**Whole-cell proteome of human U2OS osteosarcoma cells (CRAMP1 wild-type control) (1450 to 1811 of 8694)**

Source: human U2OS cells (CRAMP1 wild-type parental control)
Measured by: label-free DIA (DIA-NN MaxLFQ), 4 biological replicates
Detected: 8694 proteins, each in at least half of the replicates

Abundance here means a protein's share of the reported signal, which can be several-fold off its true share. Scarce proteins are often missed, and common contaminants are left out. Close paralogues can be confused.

1450. SLC25A24 [Q6NUK1]: 110 ppm
1451. GPHN [Q9NQX3]: 110 ppm
1452. TSG101 [Q99816]: 110 ppm
1453. CELF1 [Q92879]: 110 ppm
1454. OXCT1 [P55809]: 110 ppm
1455. SLC44A1 [Q8WWI5]: 110 ppm
1456. SSR4 [P51571]: 110 ppm
1457. LSM2 [Q9Y333]: 110 ppm
1458. UNG [P13051]: 110 ppm
1459. RAP2B [P61225]: 110 ppm
1460. TOMM70 [O94826]: 110 ppm
1461. DUS2 [Q9NX74]: 110 ppm
1462. PTPN2 [P17706]: 110 ppm
1463. PMVK [Q15126]: 110 ppm
1464. MPG [P29372]: 110 ppm
1465. NUP205 [Q92621]: 110 ppm
1466. GPAA1 [O43292]: 110 ppm
1467. MRPS5 [P82675]: 110 ppm
1468. PRKAR1A [P10644]: 110 ppm
1469. CPA4 [Q9UI42]: 100 ppm
1470. ADD1 [P35611]: 100 ppm
1471. ERLIN2 [O94905]: 100 ppm
1472. MRPL27 [Q9P0M9]: 100 ppm
1473. PIGK [Q92643]: 100 ppm
1474. MYEF2 [Q9P2K5]: 100 ppm
1475. OSBPL10 [Q9BXB5]: 100 ppm
1476. PDS5A [Q29RF7]: 100 ppm
1477. MAP3K2 [Q9Y2U5]: 100 ppm
1478. TCAF1 [Q9Y4C2]: 100 ppm
1479. DDX18 [Q9NVP1]: 100 ppm
1480. MRPL46 [Q9H2W6]: 100 ppm
1481. SMC1A [Q14683]: 100 ppm
1482. CDC42 [P60953]: 100 ppm
1483. RER1 [O15258]: 100 ppm
1484. MAP1S [Q66K74]: 100 ppm
1485. S100A4 [P26447]: 100 ppm
1486. GCLC [P48506]: 100 ppm
1487. LAMP2 [P13473]: 100 ppm
1488. CLPX [O76031]: 100 ppm
1489. ANLN [Q9NQW6]: 100 ppm
1490. SH3BGRL3 [Q9H299]: 100 ppm
1491. PSAP [P07602]: 100 ppm
1492. DCBLD2 [Q96PD2]: 100 ppm
1493. MRTFB [Q9ULH7]: 100 ppm
1494. CHCHD2P9/CHCHD2 [Q5T1J5]: 100 ppm
1495. MAP1B [P46821]: 100 ppm
1496. RNMT [O43148]: 100 ppm
1497. EXOSC2 [Q13868]: 100 ppm
1498. COPE [O14579]: 100 ppm
1499. DAP3 [P51398]: 100 ppm
1500. CASP7 [P55210]: 100 ppm
1501. ZMPSTE24 [O75844]: 100 ppm
1502. RSL1D1 [O76021]: 100 ppm
1503. DPY30 [Q9C005]: 100 ppm
1504. MRPL4 [Q9BYD3]: 100 ppm
1505. DCTPP1 [Q9H773]: 100 ppm
1506. SNX1 [Q13596]: 100 ppm
1507. ERBIN [Q96RT1]: 100 ppm
1508. CSTF2 [P33240]: 100 ppm
1509. WDR77 [Q9BQA1]: 100 ppm
1510. MAPK14 [Q16539]: 100 ppm
1511. NOMO1 [Q15155]: 100 ppm
1512. GGA1 [Q9UJY5]: 100 ppm
1513. CD47 [Q08722]: 100 ppm
1514. ARFGAP3 [Q9NP61]: 100 ppm
1515. GLG1 [Q92896]: 100 ppm
1516. SAP30BP [Q9UHR5]: 100 ppm
1517. LSM4 [Q9Y4Z0]: 100 ppm
1518. MRPL15 [Q9P015]: 100 ppm
1519. THUMPD1 [Q9NXG2]: 100 ppm
1520. DDHD2 [O94830]: 100 ppm
1521. NCAM1 [P13591]: 100 ppm
1522. SCAMP3 [O14828]: 100 ppm
1523. SPC24 [Q8NBT2]: 100 ppm
1524. FAM162A [Q96A26]: 100 ppm
1525. PRAF2 [O60831]: 100 ppm
1526. NUP98 [P52948]: 100 ppm
1527. TMEM263 [Q8WUH6]: 100 ppm
1528. GINS4 [Q9BRT9]: 100 ppm
1529. DNAH5 [Q8TE73]: 100 ppm
1530. MRPL1 [Q9BYD6]: 100 ppm
1531. POLR2B [P30876]: 100 ppm
1532. CDK2 [P24941]: 100 ppm
1533. LGALS3 [P17931]: 100 ppm
1534. GABARAPL2 [P60520]: 100 ppm
1535. SF3B5 [Q9BWJ5]: 100 ppm
1536. AUP1 [Q9Y679]: 100 ppm
1537. TSNAX [Q99598]: 100 ppm
1538. YIPF5 [Q969M3]: 100 ppm
1539. DDX19B [Q9UMR2]: 100 ppm
1540. DCK [P27707]: 100 ppm
1541. PMPCA [Q10713]: 100 ppm
1542. PAIP1 [Q9H074]: 100 ppm
1543. MRPL45 [Q9BRJ2]: 99 ppm
1544. HSPA13 [P48723]: 99 ppm
1545. USP39 [Q53GS9]: 99 ppm
1546. UFL1 [O94874]: 99 ppm
1547. SMYD5 [Q6GMV2]: 99 ppm
1548. AP2A1 [O95782]: 99 ppm
1549. PHKA2 [P46019]: 99 ppm
1550. TUBGCP6 [Q96RT7]: 99 ppm
1551. UBE2R2 [Q712K3]: 99 ppm
1552. CYB5B [O43169]: 99 ppm
1553. HSD17B11 [Q8NBQ5]: 99 ppm
1554. PIN1 [Q13526]: 99 ppm
1555. OSBPL8 [Q9BZF1]: 98 ppm
1556. IDH3B [O43837]: 98 ppm
1557. PES1 [O00541]: 98 ppm
1558. SNX5 [Q9Y5X3]: 98 ppm
1559. U2SURP [O15042]: 98 ppm
1560. OTUB1 [Q96FW1]: 98 ppm
1561. SMAD2 [Q15796]: 98 ppm
1562. DCP1B [Q8IZD4]: 98 ppm
1563. CKB [P12277]: 98 ppm
1564. LONP1 [P36776]: 98 ppm
1565. PYCR3 [Q53H96]: 98 ppm
1566. CNPY2 [Q9Y2B0]: 98 ppm
1567. PITHD1 [Q9GZP4]: 98 ppm
1568. EPHB2 [P29323]: 98 ppm
1569. COPG2 [Q9UBF2]: 98 ppm
1570. PREP [P48147]: 98 ppm
1571. GLRX [P35754]: 98 ppm
1572. NUCB2 [P80303]: 97 ppm
1573. CKMT1A [P12532]: 97 ppm
1574. PURA [Q00577]: 97 ppm
1575. MARVELD1 [Q9BSK0]: 97 ppm
1576. NOL9 [Q5SY16]: 97 ppm
1577. ERLIN1 [O75477]: 97 ppm
1578. OSGEP [Q9NPF4]: 97 ppm
1579. NUP54 [Q7Z3B4]: 97 ppm
1580. SYNE1 [Q8NF91]: 97 ppm
1581. NAA50 [Q9GZZ1]: 97 ppm
1582. SEPHS1 [P49903]: 97 ppm
1583. UNC119 [Q13432]: 97 ppm
1584. RFC3 [P40938]: 97 ppm
1585. KIAA1143 [Q96AT1]: 97 ppm
1586. NELFCD [Q8IXH7]: 97 ppm
1587. UBE2T [Q9NPD8]: 97 ppm
1588. PCMT1 [P22061]: 96 ppm
1589. BRAT1 [Q6PJG6]: 96 ppm
1590. EIF6 [P56537]: 96 ppm
1591. SH3GLB1 [Q9Y371]: 96 ppm
1592. CLUH [O75153]: 96 ppm
1593. IFI16 [Q16666]: 96 ppm
1594. XPOT [O43592]: 96 ppm
1595. MVD [P53602]: 96 ppm
1596. MRPL16 [Q9NX20]: 96 ppm
1597. ELAC2 [Q9BQ52]: 96 ppm
1598. TSPYL5 [Q86VY4]: 96 ppm
1599. SHC1 [P29353]: 96 ppm
1600. FKBP9 [O95302]: 96 ppm
1601. SMS [P52788]: 96 ppm
1602. FAR1 [Q8WVX9]: 96 ppm
1603. GNA11 [P29992]: 96 ppm
1604. FERMT2 [Q96AC1]: 95 ppm
1605. CSTF1 [Q05048]: 95 ppm
1606. ERC1 [Q8IUD2]: 95 ppm
1607. NCAPG [Q9BPX3]: 95 ppm
1608. THY1 [P04216]: 95 ppm
1609. EIF2AK2 [P19525]: 95 ppm
1610. MACF1 [Q9UPN3]: 95 ppm
1611. MRPL37 [Q9BZE1]: 95 ppm
1612. PACSIN3 [Q9UKS6]: 94 ppm
1613. SLC35A4 [L0R6Q1]: 94 ppm
1614. GIT1 [Q9Y2X7]: 94 ppm
1615. SRPRB [Q9Y5M8]: 94 ppm
1616. ACOT9 [Q9Y305]: 94 ppm
1617. MAP7D1 [Q3KQU3]: 94 ppm
1618. EIF2AK4 [Q9P2K8]: 94 ppm
1619. SLC7A1 [P30825]: 94 ppm
1620. CTDP1 [Q9Y5B0]: 94 ppm
1621. NDUFB4 [O95168]: 94 ppm
1622. ENOPH1 [Q9UHY7]: 94 ppm
1623. NXN [Q6DKJ4]: 94 ppm
1624. DNAJC8 [O75937]: 94 ppm
1625. CNN2 [Q99439]: 94 ppm
1626. CNOT1 [A5YKK6]: 94 ppm
1627. GEMIN4 [P57678]: 93 ppm
1628. CALD1 [Q05682]: 93 ppm
1629. COMMD5 [Q9GZQ3]: 93 ppm
1630. XRN2 [Q9H0D6]: 93 ppm
1631. STAU2 [Q9NUL3]: 93 ppm
1632. UBE2O [Q9C0C9]: 93 ppm
1633. SGPL1 [O95470]: 93 ppm
1634. MTX1 [Q13505]: 93 ppm
1635. INTS11 [Q5TA45]: 93 ppm
1636. HNRNPR [O43390]: 93 ppm
1637. XPO7 [Q9UIA9]: 93 ppm
1638. COMT [P21964]: 93 ppm
1639. CRK [P46108]: 92 ppm
1640. SLC1A4 [P43007]: 92 ppm
1641. RANBP1 [P43487]: 92 ppm
1642. MVK [Q03426]: 92 ppm
1643. LETM1 [O95202]: 92 ppm
1644. LACTB2 [Q53H82]: 92 ppm
1645. ATG3 [Q9NT62]: 92 ppm
1646. PSMD4 [P55036]: 92 ppm
1647. CAPG [P40121]: 92 ppm
1648. ELP3 [Q9H9T3]: 92 ppm
1649. GIPC1 [O14908]: 92 ppm
1650. WDR82 [Q6UXN9]: 92 ppm
1651. TCOF1 [Q13428]: 92 ppm
1652. CTBP1 [Q13363]: 92 ppm
1653. ZNRD2 [O60232]: 92 ppm
1654. PELP1 [Q8IZL8]: 92 ppm
1655. NUP214 [P35658]: 92 ppm
1656. RPRD1B [Q9NQG5]: 92 ppm
1657. AGK [Q53H12]: 91 ppm
1658. MAP2K1 [Q02750]: 91 ppm
1659. ARL15 [Q9NXU5]: 91 ppm
1660. CLU [P10909]: 91 ppm
1661. NCKAP1 [Q9Y2A7]: 91 ppm
1662. EMC3 [Q9P0I2]: 91 ppm
1663. TMED7 [Q9Y3B3]: 91 ppm
1664. SPC25 [Q9HBM1]: 91 ppm
1665. RMDN1 [Q96DB5]: 91 ppm
1666. FRYL [O94915]: 91 ppm
1667. TMEM126A [Q9H061]: 90 ppm
1668. PDLIM5 [Q96HC4]: 90 ppm
1669. EXOSC7 [Q15024]: 90 ppm
1670. SLC12A7 [Q9Y666]: 90 ppm
1671. ECHDC1 [Q9NTX5]: 90 ppm
1672. ACAD9 [Q9H845]: 90 ppm
1673. DHCR7 [Q9UBM7]: 90 ppm
1674. GMFB [P60983]: 90 ppm
1675. EMC1 [Q8N766]: 90 ppm
1676. CCS [O14618]: 90 ppm
1677. MOGS [Q13724]: 89 ppm
1678. CHD8 [Q9HCK8]: 89 ppm
1679. MRPL41 [Q8IXM3]: 89 ppm
1680. MAPK8 [P45983]: 89 ppm
1681. PPP6C [O00743]: 89 ppm
1682. LZTFL1 [Q9NQ48]: 89 ppm
1683. MTREX [P42285]: 89 ppm
1684. ZNF512 [Q96ME7]: 89 ppm
1685. TPR [P12270]: 89 ppm
1686. GBA1 [P04062]: 89 ppm
1687. IGBP1 [P78318]: 89 ppm
1688. LPCAT3 [Q6P1A2]: 89 ppm
1689. PTP4A1 [Q93096]: 89 ppm
1690. IVD [P26440]: 89 ppm
1691. FBXL18 [Q96ME1]: 89 ppm
1692. RNF20 [Q5VTR2]: 88 ppm
1693. SH3PXD2B [A1X283]: 88 ppm
1694. ARMC8 [Q8IUR7]: 88 ppm
1695. ENAH [Q8N8S7]: 88 ppm
1696. GNAI3 [P08754]: 88 ppm
1697. SLC27A4 [Q6P1M0]: 88 ppm
1698. CLASP2 [O75122]: 88 ppm
1699. FASTKD3 [Q14CZ7]: 88 ppm
1700. PMS2 [P54278]: 88 ppm
1701. LAS1L [Q9Y4W2]: 88 ppm
1702. ERF [P50548]: 88 ppm
1703. PHPT1 [Q9NRX4]: 87 ppm
1704. EPB41L2 [O43491]: 87 ppm
1705. CSNK1A1 [P48729]: 87 ppm
1706. ERGIC3 [Q9Y282]: 87 ppm
1707. CCDC22 [O60826]: 87 ppm
1708. PEX14 [O75381]: 87 ppm
1709. PRRC2A [P48634]: 87 ppm
1710. SEC61A1 [P61619]: 87 ppm
1711. BNIP2 [Q12982]: 87 ppm
1712. GALK1 [P51570]: 87 ppm
1713. AKAP12 [Q02952]: 87 ppm
1714. STOM [P27105]: 87 ppm
1715. AFG2A [Q8NB90]: 87 ppm
1716. ARL6IP5 [O75915]: 87 ppm
1717. FUBP3 [Q96I24]: 87 ppm
1718. DARS2 [Q6PI48]: 87 ppm
1719. SMAP1 [Q8IYB5]: 87 ppm
1720. FAM136A [Q96C01]: 87 ppm
1721. AIDA [Q96BJ3]: 87 ppm
1722. PRKAG1 [P54619]: 86 ppm
1723. CAT [P04040]: 86 ppm
1724. DHX37 [Q8IY37]: 86 ppm
1725. LIG1 [P18858]: 86 ppm
1726. HSPA14 [Q0VDF9]: 86 ppm
1727. HSDL2 [Q6YN16]: 86 ppm
1728. EEA1 [Q15075]: 86 ppm
1729. USP7 [Q93009]: 86 ppm
1730. APOOL [Q6UXV4]: 86 ppm
1731. HSPBP1 [Q9NZL4]: 86 ppm
1732. NTPCR [Q9BSD7]: 86 ppm
1733. SLC29A1 [Q99808]: 86 ppm
1734. DPH5 [Q9H2P9]: 86 ppm
1735. SNAPIN [O95295]: 86 ppm
1736. DIABLO [Q9NR28]: 86 ppm
1737. DHPS [P49366]: 86 ppm
1738. GATD3 [P0DPI2]: 85 ppm
1739. CUL4B [Q13620]: 85 ppm
1740. PLGRKT [Q9HBL7]: 85 ppm
1741. CIAO1 [O76071]: 85 ppm
1742. FKBP8 [Q14318]: 85 ppm
1743. HMGN5 [P82970]: 85 ppm
1744. MRPL23 [Q16540]: 85 ppm
1745. PRIM1 [P49642]: 85 ppm
1746. MTPN [P58546]: 85 ppm
1747. DHFR [P00374]: 85 ppm
1748. ADI1 [Q9BV57]: 85 ppm
1749. YRDC [Q86U90]: 85 ppm
1750. CDK11B [P21127]: 85 ppm
1751. EDF1 [O60869]: 85 ppm
1752. MVB12A [Q96EY5]: 85 ppm
1753. UBXN1 [Q04323]: 85 ppm
1754. SORBS3 [O60504]: 85 ppm
1755. HSPB8 [Q9UJY1]: 85 ppm
1756. TMOD3 [Q9NYL9]: 84 ppm
1757. ACOT13 [Q9NPJ3]: 84 ppm
1758. ASS1 [P00966]: 84 ppm
1759. PCLAF [Q15004]: 84 ppm
1760. ABCF3 [Q9NUQ8]: 84 ppm
1761. CSNK2A2 [P19784]: 84 ppm
1762. MRPS2 [Q9Y399]: 84 ppm
1763. SPCS2 [Q15005]: 84 ppm
1764. TFB1M [Q8WVM0]: 84 ppm
1765. ACSL3 [O95573]: 84 ppm
1766. TADA1 [Q96BN2]: 84 ppm
1767. SRP68 [Q9UHB9]: 84 ppm
1768. SCAF8 [Q9UPN6]: 84 ppm
1769. NOC2L [Q9Y3T9]: 84 ppm
1770. PSMB9 [P28065]: 84 ppm
1771. NDC80 [O14777]: 84 ppm
1772. MRTO4 [Q9UKD2]: 84 ppm
1773. ASPSCR1 [Q9BZE9]: 84 ppm
1774. TBL1XR1 [Q9BZK7]: 84 ppm
1775. FAH [P16930]: 84 ppm
1776. CWF19L1 [Q69YN2]: 84 ppm
1777. PTGR1 [Q14914]: 84 ppm
1778. ATP6V1H [Q9UI12]: 84 ppm
1779. XRCC1 [P18887]: 83 ppm
1780. GBF1 [Q92538]: 83 ppm
1781. SEC11A [P67812]: 83 ppm
1782. MT-ATP8 [P03928]: 83 ppm
1783. MRPS18A [Q9NVS2]: 83 ppm
1784. VKORC1L1 [Q8N0U8]: 83 ppm
1785. EXOSC10 [Q01780]: 83 ppm
1786. TIMM17B [O60830]: 83 ppm
1787. SNW1 [Q13573]: 83 ppm
1788. HMOX2 [P30519]: 83 ppm
1789. PRKCA [P17252]: 83 ppm
1790. COQ9 [O75208]: 83 ppm
1791. PSAT1 [Q9Y617]: 83 ppm
1792. CZIB [Q9NWV4]: 83 ppm
1793. MRPL55 [Q7Z7F7]: 82 ppm
1794. PBDC1 [Q9BVG4]: 82 ppm
1795. TIMM23 [O14925]: 82 ppm
1796. ZW10 [O43264]: 82 ppm
1797. VAPB [O95292]: 82 ppm
1798. TMEM214 [Q6NUQ4]: 82 ppm
1799. GEMIN5 [Q8TEQ6]: 82 ppm
1800. PUM1 [Q14671]: 82 ppm
1801. OSBP [P22059]: 82 ppm
1802. MIOS [Q9NXC5]: 82 ppm
1803. PNPO [Q9NVS9]: 82 ppm
1804. MRPS16 [Q9Y3D3]: 82 ppm
1805. YWHAQ [P27348]: 82 ppm
1806. OGT [O15294]: 81 ppm
1807. HINT2 [Q9BX68]: 81 ppm
1808. WASHC3 [Q9Y3C0]: 81 ppm
1809. SRSF9 [Q13242]: 81 ppm
1810. PSME3IP1 [Q9GZU8]: 81 ppm
1811. FARSA [Q9Y285]: 81 ppm